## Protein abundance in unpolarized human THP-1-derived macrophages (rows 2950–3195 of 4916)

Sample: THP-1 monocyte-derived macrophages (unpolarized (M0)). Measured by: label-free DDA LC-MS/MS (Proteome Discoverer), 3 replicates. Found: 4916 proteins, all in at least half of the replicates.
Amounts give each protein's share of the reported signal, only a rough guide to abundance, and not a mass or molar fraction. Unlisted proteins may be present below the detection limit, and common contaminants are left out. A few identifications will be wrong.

| Gene | Name | Share (ppm) | Found in |
| --- | --- | --- | --- |
| CCDC86 | Coiled-coil domain-containing protein 86 | 16 | 3/3 |
| RNGTT | mRNA-capping enzyme | 16 | 3/3 |
| TMEM126A | Transmembrane protein 126A | 16 | 3/3 |
| TPM2 | Tropomyosin beta chain | 16 | 3/3 |
| IFI30 | Gamma-interferon-inducible lysosomal thiol reductase | 16 | 3/3 |
| TRIP10 | Cdc42-interacting protein 4 | 16 | 3/3 |
| POLR1B | DNA-directed RNA polymerase I subunit RPA2 | 16 | 3/3 |
| UBE3C | Ubiquitin-protein ligase E3C | 16 | 3/3 |
| SATB2 | DNA-binding protein SATB2 | 16 | 3/3 |
| ATAD3B | ATPase family AAA domain-containing protein 3B | 16 | 3/3 |
| PSME3IP1 | PSME3-interacting protein | 16 | 3/3 |
| IL4I1 | L-amino-acid oxidase | 16 | 3/3 |
| EXOSC9 | Exosome complex component RRP45 | 16 | 3/3 |
| RAB4B | Ras-related protein Rab-4B | 16 | 3/3 |
| YES1 | Tyrosine-protein kinase Yes | 16 | 3/3 |
| IRF3 | Interferon regulatory factor 3 | 16 | 3/3 |
| GHDC | GH3 domain-containing protein | 16 | 3/3 |
| ELP3 | Elongator complex protein 3 | 16 | 3/3 |
| PRPSAP2 | Phosphoribosyl pyrophosphate synthase-associated protein 2 | 16 | 3/3 |
| TIMM8B | Mitochondrial import inner membrane translocase subunit Tim8 B | 16 | 3/3 |
| PPIL3 | Peptidyl-prolyl cis-trans isomerase-like 3 | 16 | 3/3 |
| NSA2 | Ribosome biogenesis protein NSA2 homolog | 16 | 3/3 |
| TREX1 | Three-prime repair exonuclease 1 | 16 | 3/3 |
| LEMD3 | Inner nuclear membrane protein Man1 | 16 | 3/3 |
| MIEN1 | Migration and invasion enhancer 1 | 16 | 3/3 |
| ENDOD1 | Endonuclease domain-containing 1 protein | 16 | 3/3 |
| PDPR | Pyruvate dehydrogenase phosphatase regulatory subunit, mitochondrial | 16 | 3/3 |
| MYO1C | Unconventional myosin-Ic | 16 | 3/3 |
| JMJD6 | Bifunctional arginine demethylase and lysyl-hydroxylase JMJD6 | 16 | 3/3 |
| ARHGAP9 | Rho GTPase-activating protein 9 | 16 | 3/3 |
| IGBP1 | Immunoglobulin-binding protein 1 | 15 | 3/3 |
| CMC1 | COX assembly mitochondrial protein homolog | 15 | 3/3 |
| ZDHHC6 | Palmitoyltransferase ZDHHC6 | 15 | 3/3 |
| GPSM3 | G-protein-signaling modulator 3 | 15 | 3/3 |
| MRI1 | Methylthioribose-1-phosphate isomerase | 15 | 3/3 |
| MRPS2 | Small ribosomal subunit protein uS2m | 15 | 3/3 |
| CLUH | Clustered mitochondria protein homolog | 15 | 3/3 |
| NFU1 | NFU1 iron-sulfur cluster scaffold homolog, mitochondrial | 15 | 3/3 |
| SMARCB1 | SWI/SNF-related matrix-associated actin-dependent regulator of chromatin subfamily B member 1 | 15 | 3/3 |
| SZRD1 | SUZ RNA-binding domain-containing | 15 | 3/3 |
| SRSF4 | Serine/arginine-rich splicing factor 4 | 15 | 3/3 |
| CGAS | Cyclic GMP-AMP synthase | 15 | 3/3 |
| CRK | Adapter molecule crk | 15 | 3/3 |
| NOB1 | RNA-binding protein NOB1 | 15 | 3/3 |
| EZH2 | Histone-lysine N-methyltransferase EZH2 | 15 | 3/3 |
| ACBD5 | Acyl-CoA-binding domain-containing protein 5 | 15 | 3/3 |
| MTA1 | Metastasis-associated protein MTA1 | 15 | 3/3 |
| TMED3 | Transmembrane emp24 domain-containing protein 3 | 15 | 3/3 |
| DCAF7 | DDB1- and CUL4-associated factor 7 | 15 | 3/3 |
| VPS26C | Vacuolar protein sorting-associated protein 26C | 15 | 3/3 |
| SDC2 | Syndecan-2 | 15 | 3/3 |
| PLBD2 | Putative phospholipase B-like 2 | 15 | 3/3 |
| PLSCR1 | Phospholipid scramblase 1 | 15 | 3/3 |
| UBA5 | Ubiquitin-like modifier-activating enzyme 5 | 15 | 3/3 |
| USP19 | Ubiquitin carboxyl-terminal hydrolase 19 | 15 | 3/3 |
| ATG16L1 | Autophagy-related protein 16-1 | 15 | 3/3 |
| CRAT | Carnitine O-acetyltransferase | 15 | 3/3 |
| LANCL2 | LanC-like protein 2 | 15 | 3/3 |
| MRPL22 | Large ribosomal subunit protein uL22m | 15 | 3/3 |
| ADI1 | Acireductone dioxygenase | 15 | 3/3 |
| RASAL2 | Ras GTPase-activating protein nGAP | 15 | 3/3 |
| PSMG1 | Proteasome assembly chaperone 1 | 15 | 3/3 |
| HTT | Huntingtin | 15 | 3/3 |
| DYNLT1 | Dynein light chain Tctex-type 1 | 15 | 3/3 |
| CYBB | NADPH oxidase 2 | 15 | 3/3 |
| RABIF | Guanine nucleotide exchange factor MSS4 | 15 | 3/3 |
| NUP88 | Nuclear pore complex protein Nup88 | 15 | 3/3 |
| SMN1 | Survival motor neuron protein | 15 | 3/3 |
| ANAPC7 | Anaphase-promoting complex subunit 7 | 15 | 3/3 |
| TIMM8A | Mitochondrial import inner membrane translocase subunit Tim8 A | 15 | 3/3 |
| VPS45 | Vacuolar protein sorting-associated protein 45 | 15 | 3/3 |
| CPSF4 | Cleavage and polyadenylation specificity factor subunit 4 | 15 | 3/3 |
| PQBP1 | Polyglutamine-binding protein 1 | 15 | 3/3 |
| SRC | Proto-oncogene tyrosine-protein kinase Src | 15 | 3/3 |
| ASL | Argininosuccinate lyase | 15 | 3/3 |
| RRP9 | U3 small nucleolar RNA-interacting protein 2 | 15 | 3/3 |
| GCDH | Glutaryl-CoA dehydrogenase, mitochondrial | 15 | 3/3 |
| ACAA1 | 3-ketoacyl-CoA thiolase, peroxisomal | 15 | 3/3 |
| HSPBP1 | Hsp70-binding protein 1 | 15 | 3/3 |
| PRAM1 | PML-RARA-regulated adapter molecule 1 | 15 | 3/3 |
| TAB1 | TGF-beta-activated kinase 1 and MAP3K7-binding protein 1 | 15 | 3/3 |
| NDUFB6 | NADH dehydrogenase [ubiquinone] 1 beta subcomplex subunit 6 | 15 | 3/3 |
| PIP4K2C | Phosphatidylinositol 5-phosphate 4-kinase type-2 gamma | 15 | 3/3 |
| MTRES1 | Mitochondrial transcription rescue factor 1 | 15 | 3/3 |
| DRG2 | Developmentally-regulated GTP-binding protein 2 | 15 | 3/3 |
| GET4 | Golgi to ER traffic protein 4 homolog | 15 | 3/3 |
| DHRS4 | Dehydrogenase/reductase SDR family member 4 | 15 | 3/3 |
| SPI1 | Transcription factor PU.1 | 15 | 3/3 |
| LUC7L | Putative RNA-binding protein Luc7-like 1 | 15 | 3/3 |
| LIG3 | DNA ligase 3 | 15 | 3/3 |
| NFYC | Nuclear transcription factor Y subunit gamma | 14 | 3/3 |
| WAPL | Wings apart-like protein homolog | 14 | 3/3 |
| MRPS31 | Small ribosomal subunit protein mS31 | 14 | 3/3 |
| EIPR1 | EARP and GARP complex-interacting protein 1 | 14 | 3/3 |
| DYNLL2 | Dynein light chain 2, cytoplasmic | 14 | 3/3 |
| RIPK2 | Receptor-interacting serine/threonine-protein kinase 2 | 14 | 3/3 |
| LRRC57 | Leucine-rich repeat-containing protein 57 | 14 | 3/3 |
| PANK4 | 4'-phosphopantetheine phosphatase | 14 | 3/3 |
| MORC3 | MORC family CW-type zinc finger protein 3 | 14 | 3/3 |
| GM2A | Ganglioside GM2 activator | 14 | 3/3 |
| SCAMP1 | Secretory carrier-associated membrane protein 1 | 14 | 3/3 |
| LSM12 | Protein LSM12 | 14 | 3/3 |
| EXOSC2 | Exosome complex component RRP4 | 14 | 3/3 |
| STAT5A | Signal transducer and activator of transcription 5A | 14 | 3/3 |
| ITGB5 | Integrin beta-5 | 14 | 3/3 |
| MRPS18A | Large ribosomal subunit protein mL66 | 14 | 3/3 |
| EDC3 | Enhancer of mRNA-decapping protein 3 | 14 | 3/3 |
| HEATR5B | HEAT repeat-containing protein 5B | 14 | 3/3 |
| KIAA2013 | Uncharacterized protein KIAA2013 | 14 | 3/3 |
| DCUN1D5 | DCN1-like protein 5 | 14 | 3/3 |
| GNL1 | Guanine nucleotide-binding protein-like 1 | 14 | 3/3 |
| CDKN1A | Cyclin-dependent kinase inhibitor 1 | 14 | 3/3 |
| ERBIN | Erbin | 14 | 3/3 |
| PRKAG1 | 5'-AMP-activated protein kinase subunit gamma-1 | 14 | 3/3 |
| UBR2 | E3 ubiquitin-protein ligase UBR2 | 14 | 3/3 |
| ST14 | Suppressor of tumorigenicity 14 protein | 14 | 3/3 |
| PATL1 | Protein PAT1 homolog 1 | 14 | 3/3 |
| GNG10 | Guanine nucleotide-binding protein G(I)/G(S)/G(O) subunit gamma-10 | 14 | 3/3 |
| RDH11 | Retinol dehydrogenase 11 | 14 | 3/3 |
| NDUFAF4 | NADH dehydrogenase [ubiquinone] 1 alpha subcomplex assembly factor 4 | 14 | 3/3 |
| COX7A2L | Cytochrome c oxidase subunit 7A2-like, mitochondrial | 14 | 3/3 |
| MRPL55 | Large ribosomal subunit protein mL55 | 14 | 3/3 |
| IKBIP | Inhibitor of nuclear factor kappa-B kinase-interacting protein | 14 | 3/3 |
| MYL9 | Myosin regulatory light polypeptide 9 | 14 | 3/3 |
| PARP14 | Protein mono-ADP-ribosyltransferase PARP14 | 14 | 3/3 |
| DCAF8 | DDB1- and CUL4-associated factor 8 | 14 | 3/3 |
| FAR2 | Fatty acyl-CoA reductase 2 | 14 | 3/3 |
| NUP37 | Nucleoporin Nup37 | 14 | 3/3 |
| KNTC1 | Kinetochore-associated protein 1 | 14 | 3/3 |
| MRPL27 | Large ribosomal subunit protein bL27m | 14 | 3/3 |
| PPAT | Amidophosphoribosyltransferase | 14 | 3/3 |
| GADD45GIP1 | Large ribosomal subunit protein mL64 | 14 | 3/3 |
| PELP1 | Proline-, glutamic acid- and leucine-rich protein 1 | 14 | 3/3 |
| MSH6 | DNA mismatch repair protein Msh6 | 14 | 3/3 |
| GLTP | Glycolipid transfer protein | 14 | 3/3 |
| UTP4 | U3 small nucleolar RNA-associated protein 4 homolog | 14 | 3/3 |
| RAB39A | Ras-related protein Rab-39A | 14 | 3/3 |
| NOSIP | Nitric oxide synthase-interacting protein | 14 | 3/3 |
| SYVN1 | E3 ubiquitin-protein ligase synoviolin | 14 | 3/3 |
| NIPBL | Nipped-B-like protein | 14 | 3/3 |
| CTNNA1 | Catenin alpha-1 | 14 | 3/3 |
| RNMT | mRNA cap guanine-N(7) methyltransferase | 14 | 3/3 |
| DDX41 | Probable ATP-dependent RNA helicase DDX41 | 14 | 3/3 |
| CDK2AP1 | Cyclin-dependent kinase 2-associated protein 1 | 14 | 3/3 |
| CERS6 | Ceramide synthase 6 | 14 | 3/3 |
| NES | Nestin | 14 | 3/3 |
| NUBP1 | Cytosolic Fe-S cluster assembly factor NUBP1 | 14 | 3/3 |
| WASHC3 | WASH complex subunit 3 | 14 | 3/3 |
| MSR1 | Macrophage scavenger receptor types I and II | 14 | 3/3 |
| OS9 | Protein OS-9 | 14 | 3/3 |
| LPCAT1 | Lysophosphatidylcholine acyltransferase 1 | 14 | 3/3 |
| DERPC | Decreased expression in renal and prostate cancer protein | 14 | 3/3 |
| NUDCD2 | NudC domain-containing protein 2 | 14 | 3/3 |
| TCEAL3 | Transcription elongation factor A protein-like 3 | 14 | 3/3 |
| TRAPPC11 | Trafficking protein particle complex subunit 11 | 14 | 3/3 |
| DHRS7B | Dehydrogenase/reductase SDR family member 7B | 13 | 3/3 |
| CWC22 | Pre-mRNA-splicing factor CWC22 homolog | 13 | 3/3 |
| PUDP | Pseudouridine-5'-phosphatase | 13 | 3/3 |
| MAN1A1 | Mannosyl-oligosaccharide 1,2-alpha-mannosidase IA | 13 | 3/3 |
| RNASEL | 2-5A-dependent ribonuclease | 13 | 3/3 |
| MRPL40 | Large ribosomal subunit protein mL40 | 13 | 3/3 |
| CLN6 | Ceroid-lipofuscinosis neuronal protein 6 | 13 | 3/3 |
| CHD2 | Chromodomain-helicase-DNA-binding protein 2 | 13 | 3/3 |
| FERMT2 | Fermitin family homolog 2 | 13 | 3/3 |
| SNX17 | Sorting nexin-17 | 13 | 3/3 |
| WASH2P | WAS protein family homolog 2 | 13 | 3/3 |
| NUDT1 | Oxidized purine nucleoside triphosphate hydrolase | 13 | 3/3 |
| RAB29 | Ras-related protein Rab-7L1 | 13 | 3/3 |
| EXOSC7 | Exosome complex component RRP42 | 13 | 3/3 |
| ATP13A3 | Polyamine-transporting ATPase 13A3 | 13 | 3/3 |
| PDXP | Chronophin | 13 | 3/3 |
| TERF2IP | Telomeric repeat-binding factor 2-interacting protein 1 | 13 | 3/3 |
| ARID3A | AT-rich interactive domain-containing protein 3A | 13 | 3/3 |
| GOLIM4 | Golgi integral membrane protein 4 | 13 | 3/3 |
| PTRH2 | Peptidyl-tRNA hydrolase 2, mitochondrial | 13 | 3/3 |
| TPK1 | Thiamine pyrophosphokinase 1 | 13 | 3/3 |
| CASP7 | Caspase-7 | 13 | 3/3 |
| PIK3C3 | Phosphatidylinositol 3-kinase catalytic subunit type 3 | 13 | 3/3 |
| TDO2 | Tryptophan 2,3-dioxygenase | 13 | 3/3 |
| PSME4 | Proteasome activator complex subunit 4 | 13 | 3/3 |
| ZW10 | Centromere/kinetochore protein zw10 homolog | 13 | 3/3 |
| LNPK | Endoplasmic reticulum junction formation protein lunapark | 13 | 3/3 |
| HDHD2 | Haloacid dehalogenase-like hydrolase domain-containing protein 2 | 13 | 3/3 |
| ARHGAP27 | Rho GTPase-activating protein 27 | 13 | 3/3 |
| PDCD4 | Programmed cell death protein 4 | 13 | 3/3 |
| MTIF2 | Translation initiation factor IF-2, mitochondrial | 13 | 3/3 |
| POLE3 | DNA polymerase epsilon subunit 3 | 13 | 3/3 |
| UNC93B1 | Protein unc-93 homolog B1 | 13 | 3/3 |
| MOSPD2 | Motile sperm domain-containing protein 2 | 13 | 3/3 |
| IAH1 | Isoamyl acetate-hydrolyzing esterase 1 homolog | 13 | 3/3 |
| FAM114A2 | Protein FAM114A2 | 13 | 3/3 |
| SGK3 | Serine/threonine-protein kinase Sgk3 | 13 | 3/3 |
| ASPSCR1 | Tether containing UBX domain for GLUT4 | 13 | 3/3 |
| NOL11 | Nucleolar protein 11 | 13 | 3/3 |
| GRAMD4 | GRAM domain-containing protein 4 | 13 | 3/3 |
| APOBEC3G | DNA dC->dU-editing enzyme APOBEC-3G | 13 | 3/3 |
| RAB12 | Ras-related protein Rab-12 | 13 | 3/3 |
| PPP1R10 | Serine/threonine-protein phosphatase 1 regulatory subunit 10 | 13 | 3/3 |
| GPAT3 | Glycerol-3-phosphate acyltransferase 3 | 13 | 3/3 |
| RFC3 | Replication factor C subunit 3 | 13 | 3/3 |
| PPP1R2 | Protein phosphatase inhibitor 2 | 13 | 3/3 |
| CCR1 | C-C chemokine receptor type 1 | 13 | 3/3 |
| YIPF3 | Protein YIPF3 | 13 | 3/3 |
| KYAT3 | Kynurenine--oxoglutarate transaminase 3 | 13 | 3/3 |
| PBXIP1 | Pre-B-cell leukemia transcription factor-interacting protein 1 | 13 | 3/3 |
| WDR37 | WD repeat-containing protein 37 | 13 | 3/3 |
| STX5 | Syntaxin-5 | 13 | 3/3 |
| TMEM63A | Mechanosensitive cation channel TMEM63A | 13 | 3/3 |
| SLC27A4 | Long-chain fatty acid transport protein 4 | 13 | 3/3 |
| CNOT10 | CCR4-NOT transcription complex subunit 10 | 13 | 3/3 |
| USP4 | Ubiquitin carboxyl-terminal hydrolase 4 | 13 | 3/3 |
| CDC40 | Pre-mRNA-processing factor 17 | 13 | 3/3 |
| CYP2S1 | Cytochrome P450 2S1 | 13 | 3/3 |
| STAM | Signal transducing adapter molecule 1 | 13 | 3/3 |
| PIGS | GPI-anchor transamidase component PIGS | 13 | 3/3 |
| AGA | N(4)-(beta-N-acetylglucosaminyl)-L-asparaginase | 13 | 3/3 |
| C8orf82 | UPF0598 protein C8orf82 | 13 | 3/3 |
| SGPL1 | Sphingosine-1-phosphate lyase 1 | 13 | 3/3 |
| AGTRAP | Type-1 angiotensin II receptor-associated protein | 13 | 3/3 |
| OXA1L | Mitochondrial inner membrane protein OXA1L | 13 | 3/3 |
| MPC1 | Mitochondrial pyruvate carrier 1 | 13 | 3/3 |
| FOXO3 | Forkhead box protein O3 | 13 | 3/3 |
| GLRX | Glutaredoxin-1 | 13 | 3/3 |
| SRFBP1 | Serum response factor-binding protein 1 | 13 | 3/3 |
| SPRY2 | Protein sprouty homolog 2 | 13 | 3/3 |
| GTSF1 | Gametocyte-specific factor 1 | 13 | 3/3 |
| UPF3B | Regulator of nonsense transcripts 3B | 13 | 3/3 |
| RARS2 | Probable arginine--tRNA ligase, mitochondrial | 13 | 3/3 |
| SREK1 | Splicing regulatory glutamine/lysine-rich protein 1 | 13 | 3/3 |
| MRPS27 | Small ribosomal subunit protein mS27 | 13 | 3/3 |
| MIX23 | Protein MIX23 | 13 | 3/3 |
| SP100 | Nuclear autoantigen Sp-100 | 13 | 3/3 |
| RPTOR | Regulatory-associated protein of mTOR | 12 | 3/3 |
| MOB3A | MOB kinase activator 3A | 12 | 3/3 |
| SUPV3L1 | ATP-dependent RNA helicase SUPV3L1, mitochondrial | 12 | 3/3 |
| SLC38A1 | Sodium-coupled neutral amino acid symporter 1 | 12 | 3/3 |
| STX6 | Syntaxin-6 | 12 | 3/3 |
| PM20D2 | Xaa-Arg dipeptidase | 12 | 3/3 |
| SUMO1 | Small ubiquitin-related modifier 1 | 12 | 3/3 |
| RNF20 | E3 ubiquitin-protein ligase BRE1A | 12 | 3/3 |
| WDR11 | WD repeat-containing protein 11 | 12 | 3/3 |
| FAM98A | Protein FAM98A | 12 | 3/3 |
| TMEM205 | Transmembrane protein 205 | 12 | 3/3 |
| ASRGL1 | Isoaspartyl peptidase/L-asparaginase | 12 | 3/3 |
| SUPT4H1 | Transcription elongation factor SPT4 | 12 | 3/3 |
| P4HA2 | Prolyl 4-hydroxylase subunit alpha-2 | 12 | 2/3 |